== Whole-cell proteome of wild-type Caulobacter crescentus NA1000 grown in PYE medium [1-270 of 2704] ==

Wild-type Caulobacter crescentus NA1000 (CB15N), a freshwater alphaproteobacterium widely used as a model for the bacterial cell cycle and cell wall biology, was grown to exponential phase in peptone-yeast extract (PYE) rich medium. Whole cells were lysed in detergent and their total protein was digested and measured by label-free data-independent acquisition mass spectrometry. These cultures were the wild-type reference for studying mutants in peptidoglycan recycling, the pathway that re-imports and reuses cell wall fragments released during growth and division.

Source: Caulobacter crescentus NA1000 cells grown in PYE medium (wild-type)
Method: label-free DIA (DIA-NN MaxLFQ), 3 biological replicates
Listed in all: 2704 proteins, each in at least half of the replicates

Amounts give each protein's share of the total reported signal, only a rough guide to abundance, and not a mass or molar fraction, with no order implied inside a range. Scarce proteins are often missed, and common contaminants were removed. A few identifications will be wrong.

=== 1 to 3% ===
atpA, ATP synthase subunit alpha
CCNA_01826, Vitamin B12 receptor
CCNA_03689, Alanine dehydrogenase
groEL, Chaperonin GroEL
rplJ, Large ribosomal subunit protein uL10
rplL, Large ribosomal subunit protein bL12
rpsE, Small ribosomal subunit protein uS5
tuf, Elongation factor Tu

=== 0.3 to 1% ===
ahcY, Adenosylhomocysteinase
atpD, ATP synthase subunit beta
CCNA_00162, Beta-barrel porin type 2
CCNA_00210, TonB-dependent receptor
CCNA_00215, SapC surface layer protein
CCNA_00324, ExbD-family protein
CCNA_01983, Citrate synthase
CCNA_02416, DNA-binding protein HU
CCNA_02607, Isocitrate dehydrogenase
CCNA_02910, TonB-dependent receptor
CCNA_03248, TonB-dependent receptor
CCNA_03609, Outer membrane protein
CCNA_03615, TonB dependent receptor
CCNA_03702, 30S ribosomal protein S1
chvT, TonB-dependent outer membrane receptor ChvT
clpP, ATP-dependent Clp protease proteolytic subunit
dnaK, Chaperone protein DnaK
efp, Elongation factor P
fusA, Elongation factor G
gcvPB, Probable glycine dehydrogenase (decarboxylating) subunit 2
glnA, Glutamine synthetase
groES, Co-chaperonin GroES
ilvC, Ketol-acid reductoisomerase (NADP(+))
mdh, Malate dehydrogenase
ndk, Nucleoside diphosphate kinase
pnp, Polyribonucleotide nucleotidyltransferase
rplA, Large ribosomal subunit protein uL1
rplB, Large ribosomal subunit protein uL2
rplC, 50S ribosomal protein L3
rplD, Large ribosomal subunit protein uL4
rplF, Large ribosomal subunit protein uL6
rplI, Large ribosomal subunit protein bL9
rplP, Large ribosomal subunit protein uL16
rplQ, Large ribosomal subunit protein bL17
rplS, 50S ribosomal protein L19
rplU, 50S ribosomal protein L21
rplX, Large ribosomal subunit protein uL24
rplY, Large ribosomal subunit protein bL25
rpmC, Large ribosomal subunit protein uL29
rpmD, Large ribosomal subunit protein uL30
rpmE, Large ribosomal subunit protein bL31
rpoA, DNA-directed RNA polymerase subunit alpha
rpoB, DNA-directed RNA polymerase subunit beta
rpsB, Small ribosomal subunit protein uS2
rpsC, Small ribosomal subunit protein uS3
rpsD, Small ribosomal subunit protein uS4
rpsG, Small ribosomal subunit protein uS7
rpsH, Small ribosomal subunit protein uS8
rpsJ, Small ribosomal subunit protein uS10
rpsK, Small ribosomal subunit protein uS11
rpsL, Small ribosomal subunit protein uS12
rpsN, 30S ribosomal protein S14
rpsS, Small ribosomal subunit protein uS19
rpsT, Small ribosomal subunit protein bS20
rpsU, 30S ribosomal protein S21
rsaA, S-layer protein rsaA
sucB, Dihydrolipoyllysine-residue succinyltransferase component of 2-oxoglutarate dehydrogenase complex
sucC, Succinate--CoA ligase [ADP-forming] subunit beta
tig, Trigger factor
tsf, Elongation factor Ts

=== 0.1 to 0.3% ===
acnA, Aconitate hydratase
alaS, Alanine--tRNA ligase
argD, Acetylornithine aminotransferase
atpF, ATP synthase subunit b
atpH, ATP synthase subunit delta
bamF, Beta-barrel assembly machine (BAM) protein BamF
bipA, 50S ribosomal subunit assembly factor BipA
CCNA_00200, 2OG-Fe(II) oxygenase superfamily protein
CCNA_00206, Succinyl-CoA:3-ketoacid-coenzyme A transferase subunit A
CCNA_00220, Thiol-disulfide isomerase and thioredoxin
CCNA_00255, Beta-lactamase class C family protein
CCNA_00309, Inositol monophosphatase
CCNA_00346, Dihydrolipoyl dehydrogenase
CCNA_00398, Uncharacterized protein
CCNA_00438, Uncharacterized protein
CCNA_00505, Ubiquinol-cytochrome c reductase iron-sulfur subunit
CCNA_00506, Cytochrome b
CCNA_00544, Acetyl-CoA acetyltransferase
CCNA_00636, Uncharacterized protein
CCNA_00763, Electron transfer flavoprotein alpha subunit
CCNA_00764, Electron transfer flavoprotein beta subunit
CCNA_00912, Beta-lactamase family protein
CCNA_00974, OAR protein
CCNA_01034, TonB-dependent outer membrane receptor
CCNA_01378, L-isoaspartyl protein carboxyl methyltransferase
CCNA_01415, Methyltransferase
CCNA_01538, Pyruvate, phosphate dikinase
CCNA_01603, Aminotransferase
CCNA_01655, Peptidyl-prolyl cis-trans isomerase
CCNA_01746, Malonyl CoA-acyl carrier protein transacylase
CCNA_01747, 3-oxoacyl-[acyl-carrier-protein] reductase
CCNA_01803, Acetyltransferase component of pyruvate dehydrogenase complex
CCNA_01805, Dihydrolipoyl dehydrogenase
CCNA_01856, Ferrichrome-iron receptor
CCNA_01858, AraC-family transcriptional regulator
CCNA_01859, TonB-dependent receptor
CCNA_01960, Biotin carboxyl carrier protein of acetyl-CoA carboxylase
CCNA_01991, OmpH-like outer membrane protein
CCNA_02048, TonB-dependent receptor
CCNA_02164, Glutamate dehydrogenase/leucine dehydrogenase
CCNA_02174, Multidrug resistance efflux pump
CCNA_02179, Long-chain fatty acid transport protein
CCNA_02242, PHB granule-associated protein, phasin2
CCNA_02251, Methylglutaconyl-CoA hydratase
CCNA_02312, TraB superfamily protein
CCNA_02337, Nonspecific lipid-transfer protein
CCNA_02447, PspA/IM30 family regulatory protein
CCNA_02575, DUF1476 domain-containing protein
CCNA_03352, Probable transcriptional regulatory protein CCNA_03352
CCNA_03358, Glyceraldehyde 3-phosphate dehydrogenase
CCNA_03557, Uncharacterized protein
CCNA_03617, Copper(I)-binding protein
CCNA_03619, Zinc metalloprotease
CCNA_03642, Succinate dehydrogenase flavoprotein subunit
CCNA_03643, Succinate dehydrogenase hydrophobic membrane anchor subunit
CCNA_03653, Thioredoxin
CCNA_03674, DUF883 domain-containing protein
CCNA_03810, Organic solvent resistance transport system ATP-binding protein
clpX, ATP-dependent Clp protease ATP-binding subunit ClpX
coxB, Cytochrome c oxidase subunit 2
cspC, Cold shock protein CspC
dapD, 2,3,4,5-tetrahydropyridine-2,6-dicarboxylate N-succinyltransferase
eno, Enolase
exbD, TonB accessory protein exbD
fabI, Enoyl-[acyl-carrier-protein] reductase
fumC, Fumarate hydratase class II
gcvH, Glycine cleavage system H protein
gcvPA, Probable glycine dehydrogenase (decarboxylating) subunit 1
gcvT, Glycine cleavage system T protein
glyS, Glycine--tRNA ligase beta subunit
greA, Transcription elongation factor GreA
metE, 5-methyltetrahydropteroyltriglutamate--homocysteine methyltransferase
metK, Methionine adenosyltransferase
mreB, Cell shape-determining protein MreB
mucR2, ROS/MUCR transcriptional regulator MucR2
nuoC, NADH-quinone oxidoreductase subunit C
nuoG, NADH-quinone oxidoreductase
nusA, Transcription termination/antitermination protein NusA
nusG, Transcription termination/antitermination protein NusG
pal, Peptidoglycan-associated protein
pdhA, Pyruvate dehydrogenase E1 component subunit alpha
pepA, Probable cytosol aminopeptidase
pgk, Phosphoglycerate kinase
putA, Bifunctional protein PutA
rplE, Large ribosomal subunit protein uL5
rplM, 50S ribosomal protein L13
rplN, Large ribosomal subunit protein uL14
rplR, Large ribosomal subunit protein uL18
rplV, 50S ribosomal protein L22
rplW, Large ribosomal subunit protein uL23
rpmA, Large ribosomal subunit protein bL27
rpmB, Large ribosomal subunit protein bL28
rpoC, DNA-directed RNA polymerase subunit beta'
rpoD, RNA polymerase sigma factor RpoD
rpsF, Small ribosomal subunit protein bS6
rpsM, Small ribosomal subunit protein uS13
rpsO, Small ribosomal subunit protein uS15
rpsP, Small ribosomal subunit protein bS16
rpsQ, Small ribosomal subunit protein uS17
rpsR, Small ribosomal subunit protein bS18
secB, Protein-export protein SecB
sppA, Protease 4
sucA, Alpha-ketoglutarate dehydrogenase
sucD, Succinate--CoA ligase
thrS, Threonine--tRNA ligase
tonB1, TonB1 protein
trpC, Indole-3-glycerol phosphate synthase
xylC, Xylonolactonase xylC
yajC, Sec translocon accessory complex subunit YajC

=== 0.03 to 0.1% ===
accD, Acetyl-coenzyme A carboxylase carboxyl transferase subunit beta
acpP, Acyl carrier protein
adk, Adenylate kinase
amn, AMP nucleosidase
argG, Argininosuccinate synthase
asd, Aspartate-semialdehyde dehydrogenase
aspS, Aspartate--tRNA(Asp/Asn) ligase
atpG, ATP synthase gamma chain
bamA, Outer membrane protein assembly factor BamA
CCNA_00074, 3-hydroxyacyl-CoA dehydrogenase
CCNA_00348, Methyl-accepting chemotaxis protein
CCNA_00379, Thiol:disulfide interchange protein dsbA
CCNA_00392, Dihydroorotase
CCNA_00545, Acetoacetyl-CoA reductase
CCNA_00886, Aspartokinase
CCNA_00938, Acetyl-CoA acetyltransferase
CCNA_01155, TonB-dependent outer membrane receptor
CCNA_01242, Amino acid permease
CCNA_01562, 4-hydroxy-2-oxoglutarate aldolase/2-dehydro-3-deoxyphosphogluconate aldolase
CCNA_01575, Glucose / sorbosone dehydrogenase
CCNA_01583, Phosphate-binding protein
CCNA_01724, Conserved hypothetical membrane protein
CCNA_01800, Pyruvate dehydrogenase E1 component subunit beta
CCNA_01855, Superoxide dismutase
CCNA_01905, Urea carboxylase
CCNA_01971, Parvulin-like PPIase
CCNA_02050, Imidazolonepropionase related amidohydrolase
CCNA_02325, Ornithine carbamoyltransferase
CCNA_02340, Methyltransferase
CCNA_02448, DUF2170 domain-containing protein
CCNA_02464, UDP-glucose 6-dehydrogenase
CCNA_02619, Stomatin/prohibitin-related protein
CCNA_02661, M16 family peptidase
CCNA_02704, NADP-dependent malic enzyme
CCNA_02933, Aminopeptidase
CCNA_03360, Fructose-1,6-bisphosphate aldolase
CCNA_03371, Bacterioferritin
CCNA_03401, Conserved hypothetical cytosolic protein
CCNA_03503, YceI-family periplasmic protein
CCNA_03618, SCO1/SenC family protein
CCNA_03641, Succinate dehydrogenase iron-sulfur subunit
CCNA_03705, TIGR02300 family protein
CCNA_03752, Alpha-D-glucosyl-1-phosphate uridylyltransferase
CCNA_03835, 3-oxoacyl-(Acyl-carrier-protein) synthase
CCNA_03909, Tat pathway signal sequence domain protein
CCNA_03938, Lipoprotein
coxC, Cytochrome aa3 subunit 3
cydC, ABC transporter, ATP-binding protein cydC
dnaN, Beta sliding clamp
dut, Deoxyuridine 5'-triphosphate nucleotidohydrolase
ettA, Energy-dependent translational throttle protein EttA
frr, Ribosome-recycling factor
ftsH, ATP-dependent zinc metalloprotease FtsH
ftsZ, Cell division protein FtsZ
gatA, Glutamyl-tRNA(Gln) amidotransferase subunit A
gatB, Aspartyl/glutamyl-tRNA(Asn/Gln) amidotransferase subunit B
gdhZ, Glutamate dehydrogenase
gpmA, 2,3-bisphosphoglycerate-dependent phosphoglycerate mutase
grpE, Protein GrpE
guaA, GMP synthase [glutamine-hydrolyzing]
hup, DNA-binding protein HU
ihfA, Integration host factor subunit alpha
ilvE, Branched-chain-amino-acid aminotransferase
infA, Translation initiation factor IF-1
infB, Translation initiation factor IF-2
infC, Translation initiation factor IF-3
kdsA, 2-dehydro-3-deoxyphosphooctonate aldolase
lysS, Lysine--tRNA ligase
murA, UDP-N-acetylglucosamine 1-carboxyvinyltransferase
murC, UDP-N-acetylmuramate--L-alanine ligase
nuoD, NADH-quinone oxidoreductase subunit D
nuoE, NADH-quinone oxidoreductase chain E
pheT, Phenylalanine--tRNA ligase beta subunit
ppa, Inorganic pyrophosphatase
proS, Proline--tRNA ligase
prs, Ribose-phosphate pyrophosphokinase
purL, Phosphoribosylformylglycinamidine synthase subunit PurL
purS, Phosphoribosylformylglycinamidine synthase subunit PurS
rhlB, ATP-dependent RNA helicase RhlB
rho, Transcription termination factor Rho
ribH, 6,7-dimethyl-8-ribityllumazine synthase
rne, Ribonuclease E
rpiA, Ribose-5-phosphate isomerase A
rplK, Large ribosomal subunit protein uL11
rplO, Large ribosomal subunit protein uL15
rplT, Large ribosomal subunit protein bL20
rpsI, Small ribosomal subunit protein uS9
rsaFb, Type I secretion outer membrane protein rsaFb
secA, Protein translocase subunit SecA
sspB, Adapter for ClpXP proteolysis of tmRNA-tagged proteins SspB
tal, Probable transaldolase
vor, 2-oxoacid ferredoxin oxidoreductase Vor
yidC, Membrane protein insertase YidC

Ribosomal proteins, elongation factors and the GroEL/GroES chaperonin are among the most abundant proteins, as expected for fast-growing cells. Several TonB-dependent outer membrane receptors, including the vitamin B12 receptor and ChvT, also rank high, reflecting the large family of such receptors that Caulobacter uses to take up nutrients across its outer membrane.